**LOC100765163, D-dopachrome decarboxylase, Cricetulus griseus**

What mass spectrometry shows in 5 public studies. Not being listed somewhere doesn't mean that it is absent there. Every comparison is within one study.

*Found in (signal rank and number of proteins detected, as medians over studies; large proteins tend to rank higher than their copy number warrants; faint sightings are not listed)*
  CHO-K1 cells	rank 1200 of 3700 (4 studies, 220 to 2700)

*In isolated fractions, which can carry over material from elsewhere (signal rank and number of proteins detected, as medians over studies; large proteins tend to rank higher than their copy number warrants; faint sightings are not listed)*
  CHO cells, culture medium	rank 72 of 1400 (1 study)

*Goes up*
  stationary phase (168 h) vs exponential growth phase (96 h) [non-antibody-producing CHO-K1GS cells grown in shake-flask culture]: 1.6x (n=4)

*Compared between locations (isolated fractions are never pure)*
  small extracellular vesicles vs soluble host cell protein, late death phase [Cricetulus griseus CHO-K1 cells]: quantified only in EV late death (n=2)